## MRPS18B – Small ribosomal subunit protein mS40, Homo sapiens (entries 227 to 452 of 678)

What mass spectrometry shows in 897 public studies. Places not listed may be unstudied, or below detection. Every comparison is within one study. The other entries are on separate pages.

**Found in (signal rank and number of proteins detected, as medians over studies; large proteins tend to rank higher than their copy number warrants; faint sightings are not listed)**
- A549 cells; rank 2500 of 6400 (23 studies, middle half 2100 to 2900)
- RPTEC/TERT1 cells; rank 1800 of 3300 (2 studies, 1700 to 2000)
- left ventricle myocardium; rank 1700 of 2800 (1 study)
- HGEK-16 gingival keratinocytes (Homo sapiens with Aggregatibacter aphrophilus); rank 1800 of 3300 (1 study)
- MM.1S cells; rank 2400 of 5600 (8 studies, middle half 2000 to 3300)
- AsPC-1 cells; rank 2300 of 5300 (2 studies, 2000 to 2600)
- cardiac microtissue; rank 1800 of 3300 (1 study)
- HCT-15 cells; rank 2400 of 5900 (2 studies, 2200 to 2600)
- PLB-985 cells; rank 2400 of 5900 (1 study)
- kidney endothelial cells; rank 2900 of 8500 (1 study)
- SK-N-SH cells (Homo sapiens with Japanese encephalitis virus); rank 1800 of 3200 (1 study)
- iPSC-derived endothelial cells; rank 2600 of 6700 (1 study)
- brain endothelial cells; rank 2900 of 8500 (1 study)
- SK-N-BE(2) cells; rank 2600 of 6600 (2 studies, 2300 to 2900)
- PL45 cells; rank 1600 of 2500 (1 study)
- 1321N1 cells; rank 3300 of 11000 (1 study)
- CD8+ CAR-T cells; rank 2600 of 6400 (1 study)
- iPSC-derived cardiac cells; rank 2700 of 6800 (1 study)
- LPS141 cells; rank 2600 of 6600 (1 study)
- U251 cells; rank 2600 of 6600 (2 studies, 1800 to 3400)
- iPSC-derived astrocytes; rank 2700 of 6800 (4 studies, 2100 to 3500)
- Huh7 xenograft tumor (Homo sapiens with Mus musculus); rank 2100 of 4400 (1 study)
- induced neurons; rank 2800 of 7600 (3 studies, 1400 to 3800)
- THP-1 cells (Homo sapiens with Semliki Forest virus); rank 2300 of 4900 (1 study)
- SH-SY5Y cells; rank 2800 of 7500 (12 studies, middle half 2700 to 3400)
- ACH-3P cells; rank 1700 of 2600 (1 study)
- neurons; rank 2500 of 5800 (1 study)
- SK-OV-3 cells; rank 1600 of 2400 (2 studies, 530 to 2700)
- A375R cells; rank 2400 of 5600 (1 study)
- SK-N-BE(2) cells (Homo sapiens with Human alphaherpesvirus 3); rank 2400 of 5600 (1 study)
- LP-1 cells; rank 3000 of 8100 (1 study)
- KMS-34 cells; rank 2200 of 4700 (1 study)
- OE33 cells; rank 2400 of 5500 (1 study)
- MD55A3 cells; rank 2900 of 7700 (1 study)
- iPSC-derived neurons; rank 2700 of 6900 (5 studies, 1700 to 4100)
- H441 cells; rank 2900 of 7700 (2 studies, 2800 to 3000)
- lung; rank 3100 of 8800 (3 studies, 2500 to 6100)
- soleus muscle; rank 2300 of 4700 (2 studies, 1700 to 2800)
- MUTZ-3 cells; rank 2100 of 4200 (1 study)
- SUIT-2 cells; rank 1600 of 2500 (1 study)
- BT-474 cells; rank 2500 of 5800 (4 studies, 2300 to 3600)
- DLD-1 cells; rank 2300 of 4600 (7 studies, 1500 to 4000)
- right atrial appendage; rank 2100 of 3900 (1 study)
- A549-ACE2 cells; rank 2400 of 5400 (2 studies, 2200 to 2700)
- cortical organoids; rank 2600 of 6100 (1 study)
- C3A cells; rank 2000 of 3400 (1 study)
- HUVEC; rank 2800 of 7300 (4 studies, 2400 to 5400)
- MDA-MB-468 cells; rank 2400 of 5400 (4 studies, 1500 to 4200)
- WPMY-1 cells; rank 1800 of 3100 (1 study)
- HMEC-1 cells; rank 1900 of 3300 (1 study)
- A549-ACE2 cells (Homo sapiens with Severe acute respiratory syndrome coronavirus 2); rank 2500 of 5400 (2 studies, 2200 to 2700)
- HBLAK cells; rank 1700 of 2400 (1 study)
- HPAF-II cells; rank 1700 of 2700 (3 studies, 1100 to 3000)
- SUM159PT cells; rank 2500 of 5600 (6 studies, 840 to 3300)
- osteosarcoma cells; rank 2800 of 7100 (1 study)
- liver metastasis; rank 2800 of 7000 (1 study)
- T cells; rank 2200 of 4200 (4 studies, 1200 to 2600)
- bronchoalveolar lavage fluid; rank 2300 of 4600 (1 study)
- synovial fibroblasts; rank 2600 of 6000 (1 study)
- MOLM-13 cells; rank 2400 of 4800 (4 studies, 1300 to 3200)
- iPSC-derived macrophages; rank 2500 of 5300 (3 studies, 2000 to 3000)
- cardiac endothelial cells; rank 3100 of 8400 (1 study)
- brain organoids (Homo sapiens with Oropouche virus); rank 2500 of 5200 (1 study)
- PC-3 and PC-3M cells; rank 1700 of 2600 (1 study)
- DAOY cells; rank 2600 of 5900 (2 studies, 2300 to 3000)
- iPSC-derived midbrain dopaminergic neurons; rank 2800 of 6800 (2 studies, 2300 to 3300)
- JJN-3 cells; rank 3100 of 8400 (1 study)
- VCaP cells; rank 2700 of 6300 (2 studies, 2100 to 3300)
- iPSC-derived podocytes; rank 2000 of 3400 (1 study)
- skin-derived mast cells; rank 2200 of 4100 (1 study)
- stem cell-derived islets; rank 2300 of 4700 (1 study)
- endothelial colony forming cells; rank 3100 of 8300 (1 study)
- MIA PaCa-2 cells; rank 2700 of 6100 (8 studies, middle half 2500 to 2800)
- right ventricle myocardium; rank 1800 of 2600 (1 study)
- liver endothelial cells; rank 3200 of 8400 (1 study)
- Burkitt lymphoma tumor; rank 2400 of 4900 (1 study)
- patient-derived tumoroids; rank 2800 of 6600 (1 study)
- giant cell tumor of bone cells; rank 2900 of 7000 (1 study)
- N/TERT keratinocytes; rank 2400 of 4700 (1 study)
- jejunal enteroids; rank 2900 of 6700 (1 study)
- NCH82 cells; rank 1800 of 2600 (1 study)
- SW1710 cells; rank 1800 of 2500 (1 study)
- A549 cells (Homo sapiens with Simian adenovirus Y25 with Severe acute respiratory syndrome coronavirus 2); rank 2800 of 6400 (1 study)
- cultured cancer cells; rank 3200 of 8300 (1 study)
- SW48 cells; rank 2000 of 3400 (1 study)
- ML-2 cells; rank 2700 of 5800 (1 study)
- hTERT RPE-1 cells; rank 2800 of 6100 (2 studies, 2100 to 3400)
- KG-1 cells; rank 2700 of 6000 (1 study)
- HGEK-16 gingival keratinocytes; rank 2000 of 3100 (1 study)
- HPAC cells; rank 2800 of 6100 (1 study)
- breast tumor; rank 2700 of 5700 (2 studies, 1100 to 4200)
- ME-1 cells; rank 2700 of 5800 (1 study)
- THP-1 cells; rank 2700 of 5900 (12 studies, middle half 1700 to 3200)
- OCI-AML2 cells; rank 2600 of 5200 (2 studies, 2300 to 2800)
- diffuse intrinsic pontine glioma cells; rank 2000 of 3300 (1 study)
- double-positive cells; rank 2700 of 5800 (1 study)
- enteroids; rank 2800 of 6300 (1 study)
- bone marrow mesenchymal stem cells; rank 3000 of 7100 (1 study)
- KM12L4a cells; rank 2700 of 5600 (1 study)
- brain microvascular endothelial cells; rank 2500 of 4900 (5 studies, 2200 to 3100)
- lentoid bodies; rank 3300 of 8700 (1 study)
- white matter; rank 3000 of 6900 (1 study)
- blastocyst; rank 2700 of 5800 (1 study)
- Kasumi-1 cells; rank 2600 of 5200 (2 studies, 2500 to 2600)
- SK-HEP-1 cells; rank 2200 of 3600 (1 study)
- HPNE cells; rank 2500 of 4900 (1 study)
- lung microvascular endothelial cells; rank 2400 of 4600 (1 study)
- OCI-AML5 cells; rank 2700 of 5900 (1 study)
- hepatic stellate cells; rank 2900 of 6400 (1 study)
- SD-1 cells; rank 2700 of 5700 (1 study)
- jejunal mucosa; rank 2900 of 6400 (1 study)
- myotubes; rank 2500 of 4800 (1 study)
- HGEK-16 gingival keratinocytes (Homo sapiens with Aggregatibacter aphrophilus with Aggregatibacter actinomycetemcomitans); rank 2100 of 3300 (1 study)
- HSMM-C3 cells; rank 2300 of 4100 (1 study)
- IMR-32 cells; rank 2000 of 3200 (1 study)
- KBM-7 cells; rank 3100 of 7500 (1 study)
- DKFZ-BT66 cells; rank 2700 of 5700 (1 study)
- DU145 cells; rank 2800 of 6200 (2 studies, 2500 to 3200)
- retinal pigment epithelium; rank 3000 of 7100 (1 study)
- A549-ACE2 cells (Homo sapiens with Severe acute respiratory syndrome-related coronavirus); rank 2700 of 5700 (1 study)
- iPSC-derived cardiomyocyte differentiation culture; rank 2400 of 4400 (1 study)
- NB4 cells; rank 2500 of 4900 (2 studies, 2400 to 2700)
- T24 cells; rank 2900 of 6400 (2 studies, 1500 to 4300)
- Huh7 cells (Homo sapiens with MERS coronavirus); rank 3000 of 6900 (1 study)
- HEL cells; rank 2700 of 5500 (1 study)
- 293T cells; rank 3200 of 7600 (1 study)
- umbilical vein endothelial cells; rank 2800 of 5900 (3 studies, 1800 to 2900)
- OCI-AML3 cells; rank 2400 of 4300 (3 studies, 2400 to 2900)
- PNT1A cells; rank 2700 of 5300 (1 study)
- head and neck squamous cell carcinoma tumor; rank 3500 of 9200 (1 study)
- Caco-2 cells (Homo sapiens with Severe acute respiratory syndrome coronavirus 2); rank 2600 of 4900 (3 studies, 2100 to 3300)
- colon mucosa; rank 2400 of 4200 (3 studies, 2300 to 2900)
- transplanted colon organoids; rank 3000 of 6700 (1 study)
- 293T cells (Homo sapiens with Severe acute respiratory syndrome coronavirus 2); rank 3200 of 7600 (1 study)
- peripheral blood leukemia cells; rank 2800 of 5600 (3 studies, 2600 to 2900)
- HFFF-TERT fibroblasts (Homo sapiens with human cytomegalovirus); rank 3200 of 7300 (1 study)
- KG-1a cells; rank 2900 of 6000 (1 study)
- glioblastoma cells; rank 3100 of 6800 (4 studies, 2300 to 3600)
- jejunal enterocytes; rank 2900 of 6200 (1 study)
- monocyte-derived macrophages; rank 2800 of 5700 (6 studies, 1400 to 3500)
- low-grade serous ovarian carcinoma cell lines; rank 2800 of 5500 (1 study)
- skin fibroblasts; rank 2500 of 4500 (6 studies, 1800 to 3300)
- iPSC-derived myoblasts; rank 2800 of 5700 (1 study)
- HCCLM3 cells; rank 2900 of 5800 (1 study)
- bone marrow mesenchymal stromal cells; rank 2600 of 4800 (2 studies, 2500 to 2800)
- MCF7 and T47D cells; rank 3200 of 7400 (1 study)
- colorectal tumor; rank 3200 of 7000 (2 studies, 2100 to 4200)
- astrocytes; rank 2600 of 4800 (2 studies, 1900 to 3300)
- keratinocytes; rank 2500 of 4200 (4 studies, 1700 to 2500)
- HUVEC-CS cells; rank 2900 of 5900 (1 study)
- cerebral cortex; rank 2800 of 5200 (2 studies, 2000 to 3500)
- H9 embryonic stem cells; rank 2600 of 4600 (1 study)
- bronchial epithelial cells; rank 2600 of 4600 (2 studies, 2100 to 3100)
- H1975 cells; rank 2100 of 3000 (1 study)
- HFFF-TERT fibroblasts (Homo sapiens with Human betaherpesvirus 5); rank 3200 of 7000 (2 studies, 3100 to 3300)
- EOL-1 cells; rank 2900 of 5900 (1 study)
- TT cells; rank 3500 of 8100 (1 study)
- OVCAR-8 cells; rank 3100 of 6300 (2 studies, 2900 to 3200)
- iPSC-derived cortical neurons; rank 2900 of 5500 (2 studies, 2100 to 3600)
- vertebra bone marrow; rank 2900 of 5400 (1 study)
- Capan-2 cells; rank 2700 of 4900 (1 study)
- intracellular in epithelial cells (Pseudomonas aeruginosa with Homo sapiens); rank 2500 of 4200 (1 study)
- PL-21 cells; rank 3000 of 5700 (1 study)
- colon goblet cells; rank 3200 of 6800 (1 study)
- GP2d cells; rank 3100 of 6200 (1 study)
- pancreatic islets; rank 3000 of 5800 (2 studies, 2900 to 3000)
- urinary bladder; rank 2700 of 4600 (1 study)
- WM239A cells; rank 3300 of 7200 (1 study)
- primary hepatocytes; rank 2900 of 5400 (2 studies, 2500 to 3200)
- U-937 cells; rank 3000 of 5800 (3 studies, 2500 to 4700)
- NBL-S cells; rank 2500 of 3900 (1 study)
- MEL202 R625G-DEG cells; rank 3500 of 7900 (1 study)
- Huh7 cells (Homo sapiens with Severe acute respiratory syndrome coronavirus 2); rank 3000 of 5900 (2 studies, 2900 to 3200)
- skin organoid epidermis; rank 3300 of 7100 (1 study)
- H4 neuroglioma cells; rank 2300 of 3500 (1 study)
- pericytes (Homo sapiens with Severe acute respiratory syndrome coronavirus 2); rank 3200 of 6500 (1 study)
- endometrium; rank 2500 of 4000 (1 study)
- monocyte-derived mature dendritic cells (Homo sapiens with Human alphaherpesvirus 2); rank 2500 of 3900 (1 study)
- TEX cells; rank 3300 of 6800 (1 study)
- aortic smooth muscle cells; rank 2900 of 5300 (1 study)
- KCNR cells; rank 3700 of 8700 (1 study)
- WaGa cells (Homo sapiens with Merkel cell polyomavirus); rank 2600 of 4200 (1 study)
- SCaBER cells; rank 2900 of 5400 (1 study)
- OPM-2 cells; rank 3600 of 8100 (1 study)
- colon; rank 2800 of 4800 (3 studies, 2700 to 3200)
- GSC456 glioblastoma stem cells; rank 3400 of 7000 (1 study)
- 1BR3-hTERT cells; rank 3500 of 7400 (1 study)
- monocyte-derived mature dendritic cells (Homo sapiens with Human alphaherpesvirus 1); rank 2500 of 3900 (1 study)
- exocrine pancreas; rank 3100 of 5800 (2 studies, 3000 to 3100)
- peripheral blood leukocytes; rank 2600 of 4100 (1 study)
- bronchial epithelial cells (Homo sapiens with Severe acute respiratory syndrome coronavirus 2); rank 3000 of 5400 (1 study)
- osteoblasts; rank 3400 of 7100 (1 study)
- RPE1 cells; rank 2700 of 4600 (3 studies, 1900 to 3200)
- NB1 cells; rank 3700 of 8300 (2 studies, 3200 to 4200)
- K029A cells; rank 3300 of 6600 (1 study)
- liver sinusoidal endothelial cells; rank 3400 of 6800 (1 study)
- bronchial epithelial cells (Homo sapiens with Severe acute respiratory syndrome-related coronavirus); rank 3000 of 5400 (1 study)
- fibroblasts (Homo sapiens with human cytomegalovirus); rank 3300 of 6600 (1 study)
- blood outgrowth endothelial cells; rank 3700 of 8300 (1 study)
- hepatocytes; rank 3000 of 5200 (2 studies, 2700 to 3200)
- cultured breast cell line; rank 3400 of 6900 (1 study)
- ovarian tumor; rank 3500 of 7300 (3 studies, 3200 to 3600)
- cerebral organoids; rank 3200 of 6100 (3 studies, 3000 to 3900)
- organotypic epidermis; rank 3400 of 6700 (1 study)
- LGG275 astrocytoma cells; rank 3000 of 5300 (1 study)
- CA1 region of hippocampus; rank 3000 of 5300 (1 study)
- differentiated neural progenitor cells; rank 3200 of 5900 (1 study)
- peripheral blood AML blasts; rank 3100 of 5500 (1 study)
- SET-2 cells; rank 3200 of 5900 (1 study)
- Huh7 cells (Homo sapiens with SARS coronavirus); rank 3300 of 6500 (1 study)
- SNU-C5 cells (Homo sapiens with Escherichia coli); rank 4000 of 9100 (1 study)
- HFFF-TERT fibroblasts (Homo sapiens with Vaccinia virus); rank 3500 of 6900 (2 studies, 3100 to 3800)
- SW1990 cells; rank 3500 of 7000 (1 study)
- kidney tubular epithelial cells; rank 4000 of 9200 (1 study)
- kidney tubulointerstitium; rank 3400 of 6800 (1 study)
- embryoid bodies; rank 2900 of 4700 (1 study)
- CD34+ bone marrow cells; rank 2700 of 4100 (1 study)
- pericytes (Homo sapiens with Human immunodeficiency virus 1 with Severe acute respiratory syndrome coronavirus 2); rank 3400 of 6500 (1 study)
- A549-hACE2 cells; rank 3400 of 6700 (1 study)
- NCI-H1568 cells; rank 3500 of 7200 (1 study)
- JeKo-1 cells; rank 3100 of 5500 (1 study)
- monocyte-derived mature dendritic cells; rank 2600 of 3900 (1 study)
- RC-K8 cells; rank 3700 of 7800 (1 study)
- Ewing sarcoma cells; rank 3600 of 7300 (1 study)
- colorectal adenoma; rank 3000 of 5200 (2 studies, 3000 to 3100)
- hippocampus; rank 3100 of 5300 (1 study)